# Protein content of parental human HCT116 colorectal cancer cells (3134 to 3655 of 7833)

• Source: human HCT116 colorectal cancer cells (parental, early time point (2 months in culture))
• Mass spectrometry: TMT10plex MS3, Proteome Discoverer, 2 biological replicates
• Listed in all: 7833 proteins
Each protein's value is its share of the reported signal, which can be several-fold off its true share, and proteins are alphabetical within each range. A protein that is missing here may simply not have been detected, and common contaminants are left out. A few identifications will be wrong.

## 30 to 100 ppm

| Gene | Protein |
| --- | --- |
| AAGAB | Alpha- and gamma-adaptin-binding protein p34 |
| ABHD12 | Lysophosphatidylserine lipase ABHD12 |
| ABHD14B | Putative protein-lysine deacylase ABHD14B |
| ACBD5 | Acyl-CoA-binding domain-containing protein 5 |
| ACBD6 | Acyl-CoA-binding domain-containing protein 6 |
| ACOT11 | Acyl-coenzyme A thioesterase 11 |
| ACYP1 | Acylphosphatase-1 |
| ADAM17 | Disintegrin and metalloproteinase domain-containing protein 17 |
| ADD3 | Gamma-adducin |
| ADPGK | ADP-dependent glucokinase |
| AFG2B | ATPase family gene 2 protein homolog B |
| AIFM2 | Ferroptosis suppressor protein 1 |
| AKT2 | RAC-beta serine/threonine-protein kinase |
| ALDH5A1 | Succinate-semialdehyde dehydrogenase, mitochondrial |
| ALG5 | Dolichyl-phosphate beta-glucosyltransferase |
| ALKBH5 | RNA demethylase ALKBH5 |
| ANAPC2 | Anaphase-promoting complex subunit 2 |
| ANKZF1 | tRNA endonuclease ANKZF1 |
| ANP32E | Acidic leucine-rich nuclear phosphoprotein 32 family member E |
| AP1S3 | AP-1 complex subunit sigma-3 |
| APPL1 | DCC-interacting protein 13-alpha |
| AREG | Amphiregulin |
| ARFGAP3 | ADP-ribosylation factor GTPase-activating protein 3 |
| ARFGEF1 | Brefeldin A-inhibited guanine nucleotide-exchange protein 1 |
| ARFIP2 | Arfaptin-2 |
| ARHGAP4 | Rho GTPase-activating protein 4 |
| ARHGAP5 | Rho GTPase-activating protein 5 |
| ARL2 | ADP-ribosylation factor-like protein 2 |
| ARL6IP5 | PRA1 family protein 3 |
| ASAH1 | Acid ceramidase |
| ASDURF | ASNSD1 upstream open reading frame protein |
| ASPSCR1 | Tether containing UBX domain for GLUT4 |
| ATF1 | Cyclic AMP-dependent transcription factor ATF-1 |
| ATF7IP | Activating transcription factor 7-interacting protein 1 |
| ATG5 | Autophagy protein 5 |
| ATG7 | Ubiquitin-like modifier-activating enzyme ATG7 |
| ATG9A | Autophagy-related protein 9A |
| ATP5IF1 | ATPase inhibitor, mitochondrial |
| ATP6AP2 | Renin receptor |
| BAG5 | BAG family molecular chaperone regulator 5 |
| BAX | Apoptosis regulator BAX |
| BBX | HMG box transcription factor BBX |
| BCAP29 | B-cell receptor-associated protein 29 |
| BCAR1 | Breast cancer anti-estrogen resistance protein 1 |
| BCL2L13 | Bcl-2-like protein 13 |
| BCL9L | B-cell CLL/lymphoma 9-like protein |
| BCS1L | Mitochondrial chaperone BCS1 |
| BLM | RecQ-like DNA helicase BLM |
| BNIP1 | Vesicle transport protein SEC20 |
| BPHL | Serine hydrolase BPHL |
| BRAP | BRCA1-associated protein |
| BRD1 | Bromodomain-containing protein 1 |
| BRI3BP | BRI3-binding protein |
| BUB1 | Mitotic checkpoint serine/threonine-protein kinase BUB1 |
| C11orf68 | UPF0696 protein C11orf68 |
| C18orf32 | UPF0729 protein C18orf32 |
| C1orf174 | UPF0688 protein C1orf174 |
| C1orf52 | UPF0690 protein C1orf52 |
| C8orf82 | UPF0598 protein C8orf82 |
| CA13 | Carbonic anhydrase 13 |
| CACTIN | Splicing factor Cactin |
| CAMSAP1 | Calmodulin-regulated spectrin-associated protein 1 |
| CARHSP1 | Calcium-regulated heat-stable protein 1 |
| CASC3 | Protein CASC3 |
| CASP3 | Caspase-3 |
| CASP6 | Caspase-6 |
| CASP8 | Caspase-8 |
| CAV2 | Caveolin-2 |
| CAVIN3 | Caveolae-associated protein 3 |
| CBL | E3 ubiquitin-protein ligase CBL |
| CBLL1 | E3 ubiquitin-protein ligase Hakai |
| CCDC134 | Coiled-coil domain-containing protein 134 |
| CCDC9 | Coiled-coil domain-containing protein 9 |
| CCDC93 | Coiled-coil domain-containing protein 93 |
| CCNA2 | Cyclin-A2 |
| CCND1 | G1/S-specific cyclin-D1 |
| CCZ1B | Vacuolar fusion protein CCZ1 homolog B |
| CD320 | CD320 antigen |
| CD47 | Leukocyte surface antigen CD47 |
| CD59 | CD59 glycoprotein |
| CD81 | CD81 antigen |
| CDC34 | Ubiquitin-conjugating enzyme E2 R1 |
| CDC6 | Cell division control protein 6 homolog |
| CDCA2 | Cell division cycle-associated protein 2 |
| CDCA7L | Cell division cycle-associated 7-like protein |
| CDCA8 | Borealin |
| CDH1 | Cadherin-1 |
| CDK4 | Cyclin-dependent kinase 4 |
| CDK5RAP1 | Mitochondrial tRNA methylthiotransferase CDK5RAP1 |
| CDYL | Chromodomain Y-like protein |
| CEP170B | Centrosomal protein of 170 kDa protein B |
| CEP97 | Centrosomal protein of 97 kDa |
| CERS2 | Ceramide synthase 2 |
| CETN2 | Centrin-2 |
| CHCHD2 | Coiled-coil-helix-coiled-coil-helix domain-containing protein 2 |
| CHD2 | Chromodomain-helicase-DNA-binding protein 2 |
| CHEK2 | Serine/threonine-protein kinase Chk2 |
| CHP1 | Calcineurin B homologous protein 1 |
| CISD2 | CDGSH iron-sulfur domain-containing protein 2 |
| CKAP2 | Cytoskeleton-associated protein 2 |
| CKS1B | Cyclin-dependent kinases regulatory subunit 1 |
| CLASP2 | CLIP-associating protein 2 |
| CNOT11 | CCR4-NOT transcription complex subunit 11 |
| CNOT4 | CCR4-NOT transcription complex subunit 4 |
| CNOT9 | CCR4-NOT transcription complex subunit 9 |
| COA3 | Cytochrome c oxidase assembly factor 3 homolog, mitochondrial |
| COA6 | Cytochrome c oxidase assembly factor 6 homolog |
| COX17 | Cytochrome c oxidase copper chaperone |
| CPNE7 | Copine-7 |
| CPS1 | Carbamoyl-phosphate synthase [ammonia], mitochondrial |
| CRTAP | Cartilage-associated protein |
| CTBP1 | C-terminal-binding protein 1 |
| DAG1 | Dystroglycan 1 |
| DCTN6 | Dynactin subunit 6 |
| DDX19A | ATP-dependent RNA helicase DDX19A |
| DDX28 | Probable ATP-dependent RNA helicase DDX28 |
| DERA | Deoxyribose-phosphate aldolase |
| DHRS4 | Dehydrogenase/reductase SDR family member 4 |
| DIAPH3 | Protein diaphanous homolog 3 |
| DLGAP4 | Disks large-associated protein 4 |
| DNAJA3 | DnaJ homolog subfamily A member 3, mitochondrial |
| DNAJA4 | DnaJ homolog subfamily A member 4 |
| DNAJB12 | DnaJ homolog subfamily B member 12 |
| DNAJB6 | DnaJ homolog subfamily B member 6 |
| DNAJC1 | DnaJ homolog subfamily C member 1 |
| DNAJC16 | DnaJ homolog subfamily C member 16 |
| DNAJC19 | Mitochondrial import inner membrane translocase subunit TIM14 |
| DNASE2 | Deoxyribonuclease-2-alpha |
| DNTTIP1 | Deoxynucleotidyltransferase terminal-interacting protein 1 |
| DOCK9 | Dedicator of cytokinesis protein 9 |
| DSCC1 | Sister chromatid cohesion protein DCC1 |
| DUS2 | tRNA-dihydrouridine(20) synthase [NAD(P)+]-like |
| DUS3L | tRNA-dihydrouridine(47) synthase [NAD(P)(+)]-like |
| DUSP23 | Dual specificity protein phosphatase 23 |
| DUSP3 | Dual specificity protein phosphatase 3 |
| DVL2 | Segment polarity protein dishevelled homolog DVL-2 |
| E2F4 | Transcription factor E2F4 |
| EIF4G3 | Eukaryotic translation initiation factor 4 gamma 3 |
| ELL | RNA polymerase II elongation factor ELL |
| EML3 | Echinoderm microtubule-associated protein-like 3 |
| ENDOD1 | Endonuclease domain-containing 1 protein |
| EPN2 | Epsin-2 |
| ERAL1 | GTPase Era, mitochondrial |
| ERICH5 | Glutamate-rich protein 5 |
| ERLEC1 | Endoplasmic reticulum lectin 1 |
| ESPN | Espin |
| ESRP2 | Epithelial splicing regulatory protein 2 |
| ETNK1 | Ethanolamine kinase 1 |
| EXOC2 | Exocyst complex component 2 |
| EXOC3 | Exocyst complex component 3 |
| EXOSC5 | Exosome complex component RRP46 |
| FAHD1 | Oxaloacetate tautomerase FAHD1, mitochondrial |
| FAM162A | Protein FAM162A |
| FAM83D | Protein FAM83D |
| FAM98A | Protein FAM98A |
| FAU | Ubiquitin-like FUBI-ribosomal protein eS30 fusion protein |
| FBXO3 | F-box only protein 3 |
| FBXO30 | F-box only protein 30 |
| FBXO7 | F-box only protein 7 |
| FHL3 | Four and a half LIM domains protein 3 |
| FIBP | Acidic fibroblast growth factor intracellular-binding protein |
| FLOT2 | Flotillin-2 |
| FOCAD | Focadhesin |
| FOXRED1 | FAD-dependent oxidoreductase domain-containing protein 1 |
| FRA10AC1 | Protein FRA10AC1 |
| FRYL | Protein furry homolog-like |
| FTH1 | Ferritin heavy chain |
| GALNT1 | Polypeptide N-acetylgalactosaminyltransferase 1 |
| GAN | Gigaxonin |
| GCSH | Glycine cleavage system H protein, mitochondrial |
| GDAP1 | Ganglioside-induced differentiation-associated protein 1 |
| GEMIN2 | Gem-associated protein 2 |
| GGA1 | ADP-ribosylation factor-binding protein GGA1 |
| GGA3 | ADP-ribosylation factor-binding protein GGA3 |
| GID8 | Glucose-induced degradation protein 8 homolog |
| GM2A | Ganglioside GM2 activator |
| GMFB | Glia maturation factor beta |
| GNAI1 | Guanine nucleotide-binding protein G(i) subunit alpha-1 |
| GNAI3 | Guanine nucleotide-binding protein G(i) subunit alpha-3 |
| GNG12 | Guanine nucleotide-binding protein G(I)/G(S)/G(O) subunit gamma-12 |
| GNG5 | Guanine nucleotide-binding protein G(I)/G(S)/G(O) subunit gamma-5 |
| GOLGA1 | Golgin subfamily A member 1 |
| GPAT3 | Glycerol-3-phosphate acyltransferase 3 |
| GPRC5A | Retinoic acid-induced protein 3 |
| GPT2 | Alanine aminotransferase 2 |
| GPX1 | Glutathione peroxidase 1 |
| GPX4 | Phospholipid hydroperoxide glutathione peroxidase GPX4 |
| GSE1 | Genetic suppressor element 1 |
| GSK3A | Glycogen synthase kinase-3 alpha |
| GUF1 | Translation factor GUF1, mitochondrial |
| H3C1 | Histone H3.1 |
| HABP4 | Intracellular hyaluronan-binding protein 4 |
| HDDC2 | 5'-deoxynucleotidase HDDC2 |
| HEATR3 | HEAT repeat-containing protein 3 |
| HELZ | Probable helicase with zinc finger domain |
| HERC4 | Probable E3 ubiquitin-protein ligase HERC4 |
| HEXA | Beta-hexosaminidase subunit alpha |
| HEXIM1 | Protein HEXIM1 |
| HIF1AN | Hypoxia-inducible factor 1-alpha inhibitor |
| HINT2 | Adenosine 5'-monophosphoramidase HINT2 |
| HIRIP3 | HIRA-interacting protein 3 |
| HJURP | Holliday junction recognition protein |
| HLA-B | HLA class I histocompatibility antigen, B alpha chain |
| HMCES | Abasic site processing protein HMCES |
| HMGCL | Hydroxymethylglutaryl-CoA lyase, mitochondrial |
| HMOX1 | Heme oxygenase 1 |
| HOOK2 | Protein Hook homolog 2 |
| HOOK3 | Protein Hook homolog 3 |
| HPS6 | BLOC-2 complex member HPS6 |
| HSBP1 | Heat shock factor-binding protein 1 |
| HSDL1 | Inactive hydroxysteroid dehydrogenase-like protein 1 |
| HSPA12A | Heat shock 70 kDa protein 12A |
| IDH3G | Isocitrate dehydrogenase [NAD] subunit gamma, mitochondrial |
| IFIT5 | Interferon-induced protein with tetratricopeptide repeats 5 |
| IFT27 | Intraflagellar transport protein 27 homolog |
| IMP3 | U3 small nucleolar ribonucleoprotein protein IMP3 |
| INCENP | Inner centromere protein |
| INPP5K | Inositol polyphosphate 5-phosphatase K |
| INTS11 | Integrator complex subunit 11 |
| INTS12 | Integrator complex subunit 12 |
| INTS9 | Integrator complex subunit 9 |
| ITSN1 | Intersectin-1 |
| IVNS1ABP | Influenza virus NS1A-binding protein |
| JPH1 | Junctophilin-1 |
| KAT8 | Histone acetyltransferase KAT8 |
| KDELR1 | ER lumen protein-retaining receptor 1 |
| KEAP1 | Kelch-like ECH-associated protein 1 |
| KIDINS220 | Kinase D-interacting substrate of 220 kDa |
| KLHDC4 | Kelch domain-containing protein 4 |
| KPNA4 | Importin subunit alpha-3 |
| KYAT3 | Kynurenine--oxoglutarate transaminase 3 |
| L3MBTL3 | Lethal(3)malignant brain tumor-like protein 3 |
| LCLAT1 | Lysocardiolipin acyltransferase 1 |
| LEMD2 | LEM domain-containing protein 2 |
| LGALS8 | Galectin-8 |
| LIMD1 | LIM domain-containing protein 1 |
| LLGL1 | Lethal(2) giant larvae protein homolog 1 |
| LNPK | Endoplasmic reticulum junction formation protein lunapark |
| LPCAT1 | Lysophosphatidylcholine acyltransferase 1 |
| LPCAT2 | Lysophosphatidylcholine acyltransferase 2 |
| LPP | Lipoma-preferred partner |
| LSM4 | U6 snRNA-associated Sm-like protein LSm4 |
| LSM7 | U6 snRNA-associated Sm-like protein LSm7 |
| MAEA | E3 ubiquitin-protein transferase MAEA |
| MAN2A1 | Alpha-mannosidase 2 |
| MAN2B1 | Lysosomal alpha-mannosidase |
| MAP2K4 | Dual specificity mitogen-activated protein kinase kinase 4 |
| MAP2K7 | Dual specificity mitogen-activated protein kinase kinase 7 |
| MAP4K4 | Mitogen-activated protein kinase kinase kinase kinase 4 |
| MAP7D3 | MAP7 domain-containing protein 3 |
| MAPRE2 | Microtubule-associated protein RP/EB family member 2 |
| MARK3 | MAP/microtubule affinity-regulating kinase 3 |
| MAVS | Mitochondrial antiviral-signaling protein |
| MCAM | Cell surface glycoprotein MUC18 |
| MCRIP1 | Mapk-regulated corepressor-interacting protein 1 |
| MECR | Enoyl-[acyl-carrier-protein] reductase, mitochondrial |
| MED14 | Mediator of RNA polymerase II transcription subunit 14 |
| MED18 | Mediator of RNA polymerase II transcription subunit 18 |
| MED24 | Mediator of RNA polymerase II transcription subunit 24 |
| MED4 | Mediator of RNA polymerase II transcription subunit 4 |
| MED8 | Mediator of RNA polymerase II transcription subunit 8 |
| METTL14 | N(6)-adenosine-methyltransferase non-catalytic subunit METTL14 |
| METTL16 | RNA N(6)-adenosine-methyltransferase METTL16 |
| METTL3 | N(6)-adenosine-methyltransferase catalytic subunit METTL3 |
| MGST1 | Microsomal glutathione S-transferase 1 |
| MINPP1 | Multiple inositol polyphosphate phosphatase 1 |
| MIS18A | Protein Mis18-alpha |
| MKLN1 | Muskelin |
| MNAT1 | CDK-activating kinase assembly factor MAT1 |
| MON2 | Protein MON2 homolog |
| MRGBP | MRG/MORF4L-binding protein |
| MRI1 | Methylthioribose-1-phosphate isomerase |
| MRPL32 | Large ribosomal subunit protein bL32m |
| MRPL35 | Large ribosomal subunit protein bL35m |
| MRPL50 | Large ribosomal subunit protein mL50 |
| MRPS10 | Small ribosomal subunit protein uS10m |
| MRPS17 | Small ribosomal subunit protein uS17m |
| MRPS18B | Small ribosomal subunit protein mS40 |
| MRPS25 | Small ribosomal subunit protein mS25 |
| MSTO1 | Protein misato homolog 1 |
| MT2A | Metallothionein-2 |
| MTO1 | 5-taurinomethyluridine-[tRNA] synthase subunit MTO1, mitochondrial |
| MTX3 | Metaxin-3 |
| MYL12B | Myosin regulatory light chain 12B |
| MYO1E | Unconventional myosin-Ie |
| NACC1 | Nucleus accumbens-associated protein 1 |
| NADK2 | NAD kinase 2, mitochondrial |
| NCAPG2 | Condensin-2 complex subunit G2 |
| NCEH1 | Neutral cholesterol ester hydrolase 1 |
| NCK1 | SH2/SH3 adapter protein NCK1 |
| NDUFA12 | NADH dehydrogenase [ubiquinone] 1 alpha subcomplex subunit 12 |
| NDUFB1 | NADH dehydrogenase [ubiquinone] 1 beta subcomplex subunit 1 |
| NDUFC1 | NADH dehydrogenase [ubiquinone] 1 subunit C1, mitochondrial |
| NDUFS7 | NADH dehydrogenase [ubiquinone] iron-sulfur protein 7, mitochondrial |
| NEDD8 | Ubiquitin-like protein NEDD8 |
| NEPRO | Nucleolus and neural progenitor protein |
| NES | Nestin |
| NFS1 | Cysteine desulfurase |
| NIPSNAP1 | Protein NipSnap homolog 1 |
| NME7 | Nucleoside diphosphate kinase homolog 7 |
| NPC1 | NPC intracellular cholesterol transporter 1 |
| NQO2 | Ribosyldihydronicotinamide dehydrogenase [quinone] |
| NRBP1 | Nuclear receptor-binding protein |
| NUBP1 | Cytosolic Fe-S cluster assembly factor NUBP1 |
| NUDCD2 | NudC domain-containing protein 2 |
| NUDT2 | Bis(5'-nucleosyl)-tetraphosphatase [asymmetrical] |
| NUMB | Protein numb homolog |
| NUP35 | Nucleoporin NUP35 |
| NUP43 | Nucleoporin Nup43 |
| NUTF2 | Nuclear transport factor 2 |
| ODR4 | Protein odr-4 homolog |
| OTUD4 | OTU domain-containing protein 4 |
| OXSM | 3-oxoacyl-[acyl-carrier-protein] synthase, mitochondrial |
| P3H1 | Prolyl 3-hydroxylase 1 |
| PACS1 | Phosphofurin acidic cluster sorting protein 1 |
| PAM16 | Mitochondrial import inner membrane translocase subunit TIM16 |
| PCBD1 | Pterin-4-alpha-carbinolamine dehydratase |
| PDCD2 | Programmed cell death protein 2 |
| PDXK | Pyridoxal kinase |
| PEX19 | Peroxisomal biogenesis factor 19 |
| PHF23 | PHD finger protein 23 |
| PHLDA1 | Pleckstrin homology-like domain family A member 1 |
| PHPT1 | 14 kDa phosphohistidine phosphatase |
| PIBF1 | Progesterone-induced-blocking factor 1 |
| PIH1D1 | PIH1 domain-containing protein 1 |
| PKMYT1 | Membrane-associated tyrosine- and threonine-specific cdc2-inhibitory kinase |
| PLA2G4A | Cytosolic phospholipase A2 |
| PNPO | Pyridoxine-5'-phosphate oxidase |
| POLA2 | DNA polymerase alpha subunit B |
| POLR1D | DNA-directed RNA polymerases I and III subunit RPAC2 |
| POLR2D | DNA-directed RNA polymerase II subunit RPB4 |
| POLR2J | DNA-directed RNA polymerase II subunit RPB11-a |
| POLR3D | DNA-directed RNA polymerase III subunit RPC4 |
| POLR3E | DNA-directed RNA polymerase III subunit RPC5 |
| PPP2CA | Serine/threonine-protein phosphatase 2A catalytic subunit alpha isoform |
| PPP2R5E | Serine/threonine-protein phosphatase 2A 56 kDa regulatory subunit epsilon isoform |
| PPP4C | Serine/threonine-protein phosphatase 4 catalytic subunit |
| PPP6R1 | Serine/threonine-protein phosphatase 6 regulatory subunit 1 |
| PPT1 | Palmitoyl-protein thioesterase 1 |
| PRCP | Lysosomal Pro-X carboxypeptidase |
| PRKACB | cAMP-dependent protein kinase catalytic subunit beta |
| PRKCA | Protein kinase C alpha type |
| PRKRA | Interferon-inducible double-stranded RNA-dependent protein kinase activator A |
| PRPSAP1 | Phosphoribosyl pyrophosphate synthase-associated protein 1 |
| PSMB4 | Proteasome subunit beta type-4 |
| PSMD10 | 26S proteasome non-ATPase regulatory subunit 10 |
| PSMG1 | Proteasome assembly chaperone 1 |
| PSTPIP2 | Proline-serine-threonine phosphatase-interacting protein 2 |
| PTCD2 | Pentatricopeptide repeat-containing protein 2, mitochondrial |
| PTER | N-acetyltaurine hydrolase |
| PTGR1 | Prostaglandin reductase 1 |
| PURA | Transcriptional activator protein Pur-alpha |
| PUS1 | Pseudouridylate synthase 1 homolog |
| PVR | Poliovirus receptor |
| PYCR3 | Pyrroline-5-carboxylate reductase 3 |
| QRSL1 | Glutamyl-tRNA(Gln) amidotransferase subunit A, mitochondrial |
| QTRT1 | Queuine tRNA-ribosyltransferase catalytic subunit 1 |
| RAB8A | Ras-related protein Rab-8A |
| RAB9A | Ras-related protein Rab-9A |
| RABEP2 | Rab GTPase-binding effector protein 2 |
| RABEPK | Rab9 effector protein with kelch motifs |
| RAF1 | RAF proto-oncogene serine/threonine-protein kinase |
| RALBP1 | RalA-binding protein 1 |
| RAVER1 | Ribonucleoprotein PTB-binding 1 |
| RBM33 | RNA-binding protein 33 |
| RBM45 | RNA-binding protein 45 |
| RBMX2 | RNA-binding motif protein, X-linked 2 |
| RCOR1 | REST corepressor 1 |
| RECQL5 | ATP-dependent DNA helicase Q5 |
| RFK | Riboflavin kinase |
| RHOF | Rho-related GTP-binding protein RhoF |
| RIC8A | Chaperone Ric-8A |
| RICTOR | Rapamycin-insensitive companion of mTOR |
| RIGI | Antiviral innate immune response receptor RIG-I |
| RIN1 | Ras and Rab interactor 1 |
| RIOK2 | Serine/threonine-protein kinase RIO2 |
| RLIG1 | RNA ligase 1 |
| RMDN3 | Regulator of microtubule dynamics protein 3 |
| RNF14 | E3 ubiquitin-protein ligase RNF14 |
| RNPS1 | RNA-binding protein with serine-rich domain 1 |
| RP9 | Retinitis pigmentosa 9 protein |
| RPAP1 | RNA polymerase II-associated protein 1 |
| RPL36A | Large ribosomal subunit protein eL42 |
| RPP40 | Ribonuclease P protein subunit p40 |
| RPS6KA5 | Ribosomal protein S6 kinase alpha-5 |
| RPS6KB1 | Ribosomal protein S6 kinase beta-1 |
| RPUSD3 | Mitochondrial mRNA pseudouridine synthase RPUSD3 |
| RRAS2 | Ras-related protein R-Ras2 |
| RRM2B | Ribonucleoside-diphosphate reductase subunit M2 B |
| RSBN1L | Lysine-specific demethylase RSBN1L |
| RSRC1 | Serine/Arginine-related protein 53 |
| RUSF1 | RUS family member 1 |
| RWDD1 | RWD domain-containing protein 1 |
| SAFB2 | Scaffold attachment factor B2 |
| SAR1A | Small COPII coat GTPase SAR1A |
| SCAF1 | Splicing factor, arginine/serine-rich 19 |
| SDHC | Succinate dehydrogenase cytochrome b560 subunit, mitochondrial |
| SEC61A1 | Protein transport protein Sec61 subunit alpha isoform 1 |
| SEPTIN8 | Septin-8 |
| SH3BGRL3 | SH3 domain-binding glutamic acid-rich-like protein 3 |
| SH3GLB1 | Endophilin-B1 |
| SHC1 | SHC-transforming protein 1 |
| SHPK | Sedoheptulokinase |
| SLC17A5 | Sialin |
| SLC25A12 | Electrogenic aspartate/glutamate antiporter SLC25A12, mitochondrial |
| SLC25A15 | Mitochondrial ornithine transporter 1 |
| SLC29A1 | Equilibrative nucleoside transporter 1 |
| SLC38A2 | Sodium-coupled neutral amino acid symporter 2 |
| SLC39A7 | Zinc transporter SLC39A7 |
| SLC4A7 | Sodium bicarbonate cotransporter 3 |
| SMAP | Small acidic protein |
| SMIM20 | Small integral membrane protein 20 |
| SNIP1 | Smad nuclear-interacting protein 1 |
| SNRPD3 | Small nuclear ribonucleoprotein Sm D3 |
| SNX12 | Sorting nexin-12 |
| SP100 | Nuclear autoantigen Sp-100 |
| SP3 | Transcription factor Sp3 |
| SPC24 | Kinetochore protein Spc24 |
| SPIN1 | Spindlin-1 |
| SPRY4 | Protein sprouty homolog 4 |
| SQLE | Squalene monooxygenase |
| SRC | Proto-oncogene tyrosine-protein kinase Src |
| SRSF10 | Serine/arginine-rich splicing factor 10 |
| STAM2 | Signal transducing adapter molecule 2 |
| STIM1 | Stromal interaction molecule 1 |
| STK26 | Serine/threonine-protein kinase 26 |
| STK3 | Serine/threonine-protein kinase 3 |
| STK4 | Serine/threonine-protein kinase 4 |
| STRIP1 | Striatin-interacting protein 1 |
| STX7 | Syntaxin-7 |
| STXBP3 | Syntaxin-binding protein 3 |
| SUN2 | SUN domain-containing protein 2 |
| SYF2 | Pre-mRNA-splicing factor SYF2 |
| SYPL1 | Synaptophysin-like protein 1 |
| SZRD1 | SUZ RNA-binding domain-containing |
| TAB1 | TGF-beta-activated kinase 1 and MAP3K7-binding protein 1 |
| TACC2 | Transforming acidic coiled-coil-containing protein 2 |
| TAF4 | Transcription initiation factor TFIID subunit 4 |
| TANK | TRAF family member-associated NF-kappa-B activator |
| TAOK2 | Serine/threonine-protein kinase TAO2 |
| TAP1 | Antigen peptide transporter 1 |
| TAX1BP1 | Tax1-binding protein 1 |
| TBC1D10B | TBC1 domain family member 10B |
| TBC1D5 | TBC1 domain family member 5 |
| TBCC | Tubulin-specific chaperone C |
| TBL1XR1 | F-box-like/WD repeat-containing protein TBL1XR1 |
| TCF20 | Transcription factor 20 |
| TCF3 | Transcription factor E2-alpha |
| TDP1 | Tyrosyl-DNA phosphodiesterase 1 |
| TDP2 | Tyrosyl-DNA phosphodiesterase 2 |
| TENT4B | Terminal nucleotidyltransferase 4B |
| TIMM13 | Mitochondrial import inner membrane translocase subunit Tim13 |
| TIMM8A | Mitochondrial import inner membrane translocase subunit Tim8 A |
| TIMM8B | Mitochondrial import inner membrane translocase subunit Tim8 B |
| TIPIN | TIMELESS-interacting protein |
| TMED1 | Transmembrane emp24 domain-containing protein 1 |
| TMEM126A | Transmembrane protein 126A |
| TMEM245 | Transmembrane protein 245 |
| TMT1B | Thiol S-methyltransferase TMT1B |
| TOM1L1 | TOM1-like protein 1 |
| TOMM22 | Mitochondrial import receptor subunit TOM22 homolog |
| TONSL | Tonsoku-like protein |
| TP53BP2 | Apoptosis-stimulating of p53 protein 2 |
| TPMT | Thiopurine S-methyltransferase |
| TRAFD1 | TRAF-type zinc finger domain-containing protein 1 |
| TRAM1 | Translocating chain-associated membrane protein 1 |
| TRIM21 | E3 ubiquitin-protein ligase TRIM21 |
| TRIM32 | E3 ubiquitin-protein ligase TRIM32 |
| TRIM4 | E3 ubiquitin-protein ligase TRIM4 |
| TRIO | Triple functional domain protein |
| TRMT2A | tRNA (uracil-5-)-methyltransferase homolog A |
| TSEN34 | tRNA-splicing endonuclease subunit Sen34 |
| TSR3 | 18S rRNA aminocarboxypropyltransferase |
| TSSC4 | U5 small nuclear ribonucleoprotein TSSC4 |
| TTC19 | Tetratricopeptide repeat protein 19, mitochondrial |
| TTI2 | TELO2-interacting protein 2 |
| TTK | Dual specificity protein kinase TTK |
| TUBA1C | Tubulin alpha-1C chain |
| TUBB6 | Tubulin beta-6 chain |
| TUT7 | Terminal uridylyltransferase 7 |
| TYMP | Thymidine phosphorylase |
| UBA5 | Ubiquitin-like modifier-activating enzyme 5 |
| UBQLN1 | Ubiquilin-1 |
| UBQLN2 | Ubiquilin-2 |
| UBR1 | E3 ubiquitin-protein ligase UBR1 |
| UQCR10 | Cytochrome b-c1 complex subunit 9 |
| UQCRH | Cytochrome b-c1 complex subunit 6, mitochondrial |
| UQCRQ | Cytochrome b-c1 complex subunit 8 |
| URGCP | Up-regulator of cell proliferation |
| URI1 | Unconventional prefoldin RPB5 interactor 1 |
| USP32 | Ubiquitin carboxyl-terminal hydrolase 32 |
| VAMP8 | Vesicle-associated membrane protein 8 |
| VKORC1 | Vitamin K epoxide reductase complex subunit 1 |
| VPS11 | Vacuolar protein sorting-associated protein 11 homolog |
| VPS16 | Vacuolar protein sorting-associated protein 16 homolog |
| VPS28 | Vacuolar protein sorting-associated protein 28 homolog |
| VPS35L | VPS35 endosomal protein-sorting factor-like |
| VPS37B | Vacuolar protein sorting-associated protein 37B |
| VPS45 | Vacuolar protein sorting-associated protein 45 |
| VPS50 | Syndetin |
| VPS51 | Vacuolar protein sorting-associated protein 51 homolog |
| VRK2 | Serine/threonine-protein kinase VRK2 |
| WASHC4 | WASH complex subunit 4 |
| WASL | Actin nucleation-promoting factor WASL |
| WBP2 | WW domain-binding protein 2 |
| WBP4 | WW domain-binding protein 4 |
| WDR11 | WD repeat-containing protein 11 |
| WDR55 | WD repeat-containing protein 55 |
| WDR6 | tRNA (34-2'-O)-methyltransferase regulator WDR6 |
| XPC | DNA repair protein complementing XP-C cells |
| YES1 | Tyrosine-protein kinase Yes |
| YIPF3 | Protein YIPF3 |
| YTHDF1 | YTH domain-containing family protein 1 |
| ZC3H8 | Zinc finger CCCH domain-containing protein 8 |
| ZFAND5 | AN1-type zinc finger protein 5 |
| ZFPL1 | Zinc finger protein-like 1 |
| ZGPAT | Zinc finger CCCH-type with G patch domain-containing protein |
| ZMYM1 | Zinc finger MYM-type protein 1 |
| ZNF346 | Zinc finger protein 346 |
| ZNF48 | Zinc finger protein 48 |
| ZNF609 | Zinc finger protein 609 |
| ZNF787 | Zinc finger protein 787 |